== PRKAR1A – Protein kinase cAMP-dependent type I regulatory subunit alpha, Chlorocebus sabaeus ==

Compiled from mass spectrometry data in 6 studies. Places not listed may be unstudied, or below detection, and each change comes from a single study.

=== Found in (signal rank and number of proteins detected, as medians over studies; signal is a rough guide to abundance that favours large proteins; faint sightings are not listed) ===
• COS-7 cells [rank 900 of 7900 (1 study)]
• Vero E6 cells (Chlorocebus sabaeus with Severe acute respiratory syndrome coronavirus 2) [rank 900 of 4300 (5 studies, 280 to 3800)]
• Vero E6 cells [rank 2600 of 5100 (2 studies, 1500 to 3600)]